## TG 20:5_36:4

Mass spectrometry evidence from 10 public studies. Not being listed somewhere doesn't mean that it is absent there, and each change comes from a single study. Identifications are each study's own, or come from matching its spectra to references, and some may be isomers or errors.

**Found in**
- blood plasma (Homo sapiens) [3 studies]
- liver (Mus musculus) [2 studies]
- blood serum (Homo sapiens) [1 study]
- umbilical cord blood plasma (Homo sapiens) [1 study]
- liver tumor (Mus musculus) [1 study]
- white adipose tissue (Myotis lucifugus) [1 study]

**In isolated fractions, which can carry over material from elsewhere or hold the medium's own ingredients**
- SH-SY5Y cells, endolysosomes (Homo sapiens) [1 study]

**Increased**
- TLR4 ligand (48 h) vs no ligand, both preloaded with acetylated LDL [bone marrow-derived macrophages from male C57BL/6J mice]: quantified only in TLR4 + AcLDL (n=4)
- TLR7 ligand (48 h) vs no ligand, both preloaded with acetylated LDL [bone marrow-derived macrophages from male C57BL/6J mice]: quantified only in TLR7 + AcLDL (n=4)

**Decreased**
- chronic 10% CCl4 vs olive oil control [liver of adult male mice]: 2.8-fold (n=6)